**Tmem33 – Transmembrane protein 33, Cricetulus griseus**

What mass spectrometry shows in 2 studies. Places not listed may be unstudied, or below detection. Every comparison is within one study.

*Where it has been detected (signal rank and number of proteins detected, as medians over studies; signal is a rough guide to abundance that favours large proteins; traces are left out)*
CHO-K1GS cells; no. 1200 of 4700 (1 study)
CHO-K1 cells; no. 2100 of 5000 (2 studies, 1700 to 2500)

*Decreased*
stationary phase (168 h) vs exponential growth phase (96 h) [non-antibody-producing CHO-K1GS cells grown in shake-flask culture]: 3.2× (n=4)